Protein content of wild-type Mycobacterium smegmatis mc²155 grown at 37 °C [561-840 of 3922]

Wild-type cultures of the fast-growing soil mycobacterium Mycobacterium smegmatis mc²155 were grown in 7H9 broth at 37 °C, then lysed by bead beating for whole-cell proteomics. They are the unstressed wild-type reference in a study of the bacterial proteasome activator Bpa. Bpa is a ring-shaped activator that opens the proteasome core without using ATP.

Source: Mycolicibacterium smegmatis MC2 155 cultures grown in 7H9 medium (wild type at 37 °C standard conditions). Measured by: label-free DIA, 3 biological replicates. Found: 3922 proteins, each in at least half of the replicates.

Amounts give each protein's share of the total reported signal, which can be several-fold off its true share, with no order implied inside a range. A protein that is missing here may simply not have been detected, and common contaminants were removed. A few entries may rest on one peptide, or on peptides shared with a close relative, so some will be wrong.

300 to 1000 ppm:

| gene name | protein name |
| --- | --- |
| cmk | Cytidylate kinase |
| ctaD | Cytochrome c oxidase subunit 1 |
| cysH | Adenosine 5'-phosphosulfate reductase |
| cysS | Cysteine--tRNA ligase |
| dapA | 4-hydroxy-tetrahydrodipicolinate synthase |
| deaD | ATP-dependent RNA helicase DeaD |
| fadE5 | Broad-specificity linear acyl-CoA dehydrogenase FadE5 |
| galU | UTP-glucose-1-phosphate uridylyltransferase |
| glgX | Glycogen debranching enzyme GlgX |
| hemE | Uroporphyrinogen decarboxylase |
| hisS | Histidine--tRNA ligase |
| kshA | 3-ketosteroid-9-alpha-monooxygenase, oxygenase component |
| lysA | Diaminopimelate decarboxylase |
| manA | Mannose-6-phosphate isomerase, class I |
| mca | Mycothiol S-conjugate amidase |
| metG | Methionine--tRNA ligase |
| metH | Methionine synthase |
| mprA | Response regulator MprA |
| MSMEG_0048 | Pyridoxamine 5'-phosphate oxidase family protein |
| MSMEG_0102 | Putative acyl-CoA dehydrogenase |
| MSMEG_0108 | Acyl-CoA dehydrogenase |
| MSMEG_0127 | Oxidoreductase, zinc-binding dehydrogenase family protein |
| MSMEG_0814 | Membrane protein |
| MSMEG_0876 | Short chain dehydrogenase |
| MSMEG_1055 | Hexapeptide transferase family protein |
| MSMEG_1108 | Hydrolase, alpha/beta fold family protein |
| MSMEG_1133 | Bifunctional short chain isoprenyl diphosphate synthase |
| MSMEG_1529 | Cutinase |
| MSMEG_1712 | ABC transporter periplasmic-binding protein YtfQ |
| MSMEG_1950 | CsbD family protein |
| MSMEG_1954 | ABC1 family protein |
| MSMEG_1957 | Hydrolase |
| MSMEG_2611 | Pyridine nucleotide-disulphide oxidoreductase family protein |
| MSMEG_2669 | Hydrolase |
| MSMEG_2760 | Polyphosphate glucokinase |
| MSMEG_2762 | Inositol-1-monophosphatase |
| MSMEG_2763 | dUTPase |
| MSMEG_3246 | Response regulator |
| MSMEG_3255 | DoxX subfamily protein, putative |
| MSMEG_3489 | SGNH hydrolase-type esterase domain-containing protein |
| MSMEG_3753 | Hydrolase |
| MSMEG_3795 | Recombinase RecA |
| MSMEG_3962 | Lactate 2-monooxygenase |
| MSMEG_4242 | Transcriptional regulatory protein |
| MSMEG_4709 | Enoyl-CoA hydratase |
| MSMEG_5086 | Very-long-chain acyl-CoA synthetase |
| MSMEG_5245 | Universal stress protein family protein |
| MSMEG_5255 | Transmembrane protein |
| MSMEG_5520 | Luciferase-like domain-containing protein |
| MSMEG_5903 | Oxidoreductase, short chain dehydrogenase/reductase family protein |
| MSMEG_6363 | Cysteine desulfurase family protein |
| MSMEG_6454 | Luciferase-like domain-containing protein |
| MSMEG_6565 | N-acetyltransferase domain-containing protein |
| opcA | OpcA protein |
| polA | DNA polymerase I |
| ppm1 | Polyprenol monophosphomannose synthase |
| prfB | Peptide chain release factor 2 |
| rnj | Ribonuclease J |
| sdhB | Succinate dehydrogenase, iron-sulfur protein |
| serB | Phosphoserine phosphatase |
| sppA | Signal peptide peptidase SppA, 67K type |
| stf0 | Trehalose 2-sulfotransferase |
| sufB | FeS assembly protein SufB |
| thiO | Glycine oxidase ThiO |
| trpE | Anthranilate synthase component 1 |
| tyrS | Tyrosine--tRNA ligase |

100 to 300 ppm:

| gene | protein |
| --- | --- |
| A0QP93 | Uncharacterized protein |
| add | Adenosine deaminase |
| apeB | Probable M18 family aminopeptidase 2 |
| apt | Adenine phosphoribosyltransferase |
| araA | L-arabinose isomerase |
| argB | Acetylglutamate kinase |
| argC | N-acetyl-gamma-glutamyl-phosphate reductase |
| argD | Acetylornithine aminotransferase |
| argF | Ornithine carbamoyltransferase |
| aroB | 3-dehydroquinate synthase |
| arsC | Arsenate reductase |
| asnB | Asparagine synthase (Glutamine-hydrolyzing) |
| atpF | ATP synthase subunit b |
| bfr | Bacterioferritin |
| bioA | Adenosylmethionine-8-amino-7-oxononanoate aminotransferase |
| cinA | CinA-like protein |
| cysD | Sulfate adenylyltransferase subunit 2 |
| cysNC | Multifunctional fusion protein |
| ddl | D-alanine--D-alanine ligase |
| der | GTPase Der |
| dnaJ | Chaperone protein DnaJ |
| dnaX | DNA polymerase III subunit gamma/tau |
| dprE2 | Decaprenylphosphoryl-2-keto-beta-D-erythro-pentose reductase |
| dut | Deoxyuridine 5'-triphosphate nucleotidohydrolase |
| dxr | 1-deoxy-D-xylulose 5-phosphate reductoisomerase |
| espG1 | ESX-1 secretion-associated protein EspG1 |
| ethA | FAD-containing monooxygenase EthA |
| fbiB | Bifunctional F420 biosynthesis protein FbiB |
| ffh | Signal recognition particle protein |
| fmt | Methionyl-tRNA formyltransferase |
| frc | Formyl-CoA:oxalate CoA-transferase |
| ftsE | Cell division ATP-binding protein FtsE |
| gdh | NAD-specific glutamate dehydrogenase |
| glfT2 | Galactofuranosyltransferase GlfT2 |
| glmS | Glutamine--fructose-6-phosphate aminotransferase [isomerizing] |
| glmU | Bifunctional protein GlmU |
| gyrB | DNA gyrase subunit B |
| hemB | Delta-aminolevulinic acid dehydratase |
| hemC | Porphobilinogen deaminase |
| hisD | Histidinol dehydrogenase |
| hisE | Phosphoribosyl-ATP pyrophosphatase |
| hisG | ATP phosphoribosyltransferase |
| ilvA | L-threonine dehydratase |
| ksdD | 3-oxosteroid 1-dehydrogenase |
| lepA | Elongation factor 4 |
| menB | 1,4-dihydroxy-2-naphthoyl-CoA synthase |
| metE | 5-methyltetrahydropteroyltriglutamate--homocysteine methyltransferase |
| metXA | Homoserine O-acetyltransferase |
| MSMEG_0029 | Anthranilate synthase component 2 |
| MSMEG_0084 | Phosphocarrier protein hpr |
| MSMEG_0087 | Glucitol operon repressor |
| MSMEG_0097 | Oxidoreductase, zinc-binding dehydrogenase family protein |
| MSMEG_0152 | Alanine dehydrogenase/pyridine nucleotide transhydrogenase |
| MSMEG_0194 | Serine esterase, cutinase family protein |
| MSMEG_0211 | ABC transporter, ATP-binding protein |
| MSMEG_0261 | p40 protein |
| MSMEG_0270 | Aminoglycoside phosphotransferase |
| MSMEG_0309 | Aldehyde dehydrogenase family protein |
| MSMEG_0370 | Nuclease |
| MSMEG_0422 | Transferase |
| MSMEG_0464 | Phosphomethylpyrimidine kinase |
| MSMEG_0487 | ABC transporter permease |
| MSMEG_0539 | Transcriptional regulator, Crp/Fnr family protein |
| MSMEG_0559 | Conserved domain protein |
| MSMEG_0639 | Oligopeptide transport ATP-binding protein AppF |
| MSMEG_0688 | Aspartate aminotransferase |
| MSMEG_0703 | Mycothiol-dependent maleylpyruvate isomerase metal-binding domain-containing protein |
| MSMEG_0824 | KANL3/Tex30 alpha/beta hydrolase-like domain-containing protein |
| MSMEG_0834 | Tuberculin related peptide |
| MSMEG_0858 | Cell division control protein Cdc48 |
| MSMEG_0863 | Short chain dehydrogenase |
| MSMEG_0909 | Acyl-ACP thioesterase superfamily protein |
| MSMEG_0930 | Serine 3-dehydrogenase |
| MSMEG_0964 | Pyridoxamine 5'-phosphate oxidase family protein |
| MSMEG_1011 | Short chain dehydrogenase |
| MSMEG_1038 | GTP cyclohydrolase II |
| MSMEG_1048 | Probable enoyl-CoA hydratase |
| MSMEG_1076 | Acid stress chaperone HdeA |
| MSMEG_1265 | Uncharacterized protein |
| MSMEG_1366 | ABC transporter, ATP-binding protein |
| MSMEG_1383 | Endonuclease IV |
| MSMEG_1516 | Thioredoxin reductase |
| MSMEG_1517 | Spfh domain/band 7 family protein, putative |
| MSMEG_1544 | PduO protein |
| MSMEG_1642 | ABC transporter, ATP-binding protein |
| MSMEG_1650 | Methyltransferase type 11 |
| MSMEG_1679 | Peptidase M20 domain-containing protein 2 |
| MSMEG_1714 | L-ribulose-5-phosphate 4-epimerase UlaF |
| MSMEG_1762 | Piperideine-6-carboxylic acid dehydrogenase |
| MSMEG_1804 | RNA polymerase sigma-F factor |
| MSMEG_1812 | Acetyl-/propionyl-coenzyme A carboxylase AccE5 |
| MSMEG_1833 | DUF3499 domain-containing protein |
| MSMEG_1927 | Cobyrinic Acid a,c-diamide synthase |
| MSMEG_1930 | DEAD/DEAH box helicase |
| MSMEG_1946 | NADH pyrophosphatase |
| MSMEG_1981 | Deazaflavin-dependent nitroreductase family protein |
| MSMEG_1996 | N5,N10-methylenetetrahydromethanopterin reductase-related protein |
| MSMEG_2007 | Putative HpcE protein |
| MSMEG_2017 | Transcriptional regulator, MerR family protein |
| MSMEG_2083 | Inositol monophosphatase |
| MSMEG_2092 | D-aminopeptidase |
| MSMEG_2122 | Dihydroxyacetone kinase, L subunit |
| MSMEG_2357 | Cysteine desulfurase |
| MSMEG_2415 | Hemerythrin HHE cation binding region |
| MSMEG_2511 | Siderophore utilization protein |
| MSMEG_2536 | 3-oxoacyl-[acyl-carrier-protein] reductase |
| MSMEG_2630 | DHH family protein |
| MSMEG_2667 | HpcH/HpaI aldolase/citrate lyase family protein, putative |
| MSMEG_2698 | Limonene-1,2-epoxide hydrolase domain-containing protein |
| MSMEG_2766 | DUF3710 domain-containing protein |
| MSMEG_2788 | ATP/GTP-binding integral membrane protein |
| MSMEG_2941 | NAD dependent epimerase/dehydratase family protein |
| MSMEG_2942 | Glyoxalase/bleomycin resistance protein/dioxygenase superfamily protein |
| MSMEG_2979 | ABC transporter ATP-binding protein |
| MSMEG_3125 | Cysteine desulfurase |
| MSMEG_3178 | DNA-directed DNA polymerase |
| MSMEG_3253 | SalK |
| MSMEG_3308 | Universal stress protein family protein, putative |
| MSMEG_3500 | Peroxide stress protein YaaA |
| MSMEG_3532 | Serine/threonine dehydratase family protein |
| MSMEG_3605 | Sorbitol dehydrogenase |
| MSMEG_3628 | ComA operon protein 2 |
| MSMEG_3674 | PASTA domain-containing protein |
| MSMEG_3754 | TPR-repeat-containing protein |
| MSMEG_3764 | UPF0434 protein MSMEG_3764 |
| MSMEG_3810 | Hydrolase |
| MSMEG_3883 | 5'-3' exonuclease |
| MSMEG_4042 | Transcriptional regulator, GntR family protein |
| MSMEG_4115 | 3-hydroxybutyryl-CoA dehydrogenase |
| MSMEG_4193 | Phosphoglycerate mutase family protein |
| MSMEG_4238 | N-acetyltransferase domain-containing protein |
| MSMEG_4330 | Short chain dehydrogenase |
| MSMEG_4464 | Modulator of DNA gyrase |
| MSMEG_4647 | Carbohydrate kinase, PfkB, putative |
| MSMEG_4688 | Uncharacterized protein |
| MSMEG_4755 | Peptidase M20 |
| MSMEG_4847 | Transcriptional regulator, TetR family protein |
| MSMEG_4977 | 3'(2'),5'-bisphosphate nucleotidase, putative |
| MSMEG_5029 | Alkanal monooxygenase alpha chain |
| MSMEG_5037 | Oxidoreductase, FAD-binding |
| MSMEG_5053 | Short chain alcohol dehydrogenase |
| MSMEG_5068 | Iron-sulfur cluster carrier protein |
| MSMEG_5087 | Cytokinin riboside 5'-monophosphate phosphoribohydrolase |
| MSMEG_5114 | Acyl-CoA synthase |
| MSMEG_5121 | Aminotransferase |
| MSMEG_5154 | DUF1059 domain-containing protein |
| MSMEG_5197 | Long-chain specific acyl-CoA dehydrogenase |
| MSMEG_5211 | Aminotransferase class-III |
| MSMEG_5243 | Helix-turn-helix motif |
| MSMEG_5246 | NAD(P)H nitroreductase acg |
| MSMEG_5258 | Steroid delta-isomerase |
| MSMEG_5479 | Type I antifreeze protein |
| MSMEG_5634 | Toxin |
| MSMEG_5691 | DUF3027 domain-containing protein |
| MSMEG_5707 | Cupin domain protein |
| MSMEG_5736 | Cyclase/dehydrase |
| MSMEG_5827 | Glyoxalase family protein |
| MSMEG_5830 | 29 kDa antigen Cfp29 |
| MSMEG_5834 | Metallo-beta-lactamase superfamily protein |
| MSMEG_6024 | Acetoacetyl-CoA synthase |
| MSMEG_6038 | Pigment production hydroxylase |
| MSMEG_6073 | Uncharacterized tRNA/rRNA methyltransferase MSMEG_6073/MSMEI_5913 |
| MSMEG_6078 | LpqE protein |
| MSMEG_6128 | Two-component system response regulator |
| MSMEG_6215 | SIMPL domain-containing protein |
| MSMEG_6280 | Nucleoid-associated protein MSMEG_6280 |
| MSMEG_6312 | Cytochrome P450 107B1 |
| MSMEG_6317 | Lipolytic enzyme, G-D-S-L |
| MSMEG_6434 | Uncharacterized protein |
| MSMEG_6471 | Glycine/D-amino acid oxidase |
| MSMEG_6485 | ATP binding protein |
| MSMEG_6584 | Acyl-CoA dehydrogenase |
| MSMEG_6630 | Uncharacterized protein MSMEG_6630 |
| MSMEG_6636 | Superoxide dismutase |
| MSMEG_6757 | Glycerol operon regulatory protein |
| MSMEG_6875 | Endoribonuclease L-PSP family protein |
| MSMEG_6906 | Putative hydrolase |
| MSMEG_6935 | N-acetylmuramoyl-L-alanine amidase |
| msrA | Peptide methionine sulfoxide reductase MsrA |
| mutY | Adenine DNA glycosylase |
| nadA | Quinolinate synthase |
| nadC | Nicotinate-nucleotide pyrophosphorylase |
| nagB | Glucosamine-6-phosphate deaminase |
| ndh | NADH dehydrogenase |
| nusB | Transcription antitermination protein NusB |
| orn | Oligoribonuclease |
| pgm | Phosphoglucomutase, alpha-D-glucose phosphate-specific |
| pncB | Nicotinate phosphoribosyltransferase |
| ppc | Phosphoenolpyruvate carboxylase |
| purA | Adenylosuccinate synthetase |
| purM | Phosphoribosylformylglycinamidine cyclo-ligase |
| pyrC | Dihydroorotase |
| pyrR | Bifunctional protein PyrR |
| ribBA | Riboflavin biosynthesis protein RibBA |
| rimM | Ribosome maturation factor RimM |
| rluB | Pseudouridine synthase |
| rmlB | dTDP-glucose 4,6-dehydratase |
| rmlD | dTDP-4-dehydrorhamnose reductase |
| rpe | Ribulose-phosphate 3-epimerase |
| rph | Ribonuclease PH |
| rpmF | Large ribosomal subunit protein bL32 |
| secA2 | Protein translocase subunit SecA 2 |
| secE | Protein translocase subunit SecE |
| selD | Selenide, water dikinase |
| tatA | Sec-independent protein translocase protein TatA |
| thpA | D-threitol-binding protein |
| thrB | Homoserine kinase |
| topA | DNA topoisomerase 1 |
| trmB | tRNA (guanine-N(7)-)-methyltransferase |
| trpA | Tryptophan synthase alpha chain |
| ung | Uracil-DNA glycosylase |
| uppS | Decaprenyl diphosphate synthase |
| ureG | Urease accessory protein UreG |
| uvrA | UvrABC system protein A |